## SPAG7, Sperm associated antigen 7, Equus caballus

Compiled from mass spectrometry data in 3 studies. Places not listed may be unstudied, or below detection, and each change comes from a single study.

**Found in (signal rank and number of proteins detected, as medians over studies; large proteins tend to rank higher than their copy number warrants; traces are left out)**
left atrium | no. 1800 of 3800 (2 studies, 1300 to 2400)
right atrium | no. 1900 of 3900 (2 studies, 1100 to 2600)
left ventricle | no. 1900 of 3600 (2 studies, 1500 to 2300)
myofibroblasts | no. 2000 of 3200 (1 study)
right ventricle | no. 2400 of 4600 (1 study)